**Q8SDD3 PHIKZ029 in Pseudomonas phage phiKZ**

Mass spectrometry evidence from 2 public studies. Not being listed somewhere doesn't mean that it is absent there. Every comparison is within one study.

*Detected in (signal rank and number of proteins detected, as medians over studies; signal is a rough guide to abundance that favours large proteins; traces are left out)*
- cultured cells (Pseudomonas aeruginosa with Pseudomonas phage phiKZ): no. 440 of 3000 (2 studies, 190 to 700)
- cultured cells: no. 1700 of 3300 (1 study)

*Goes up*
- phiKZ infection (5 min) vs uninfected, without Juk, in Pseudomonas aeruginosa cells grown in culture: 5.4-fold (n=3)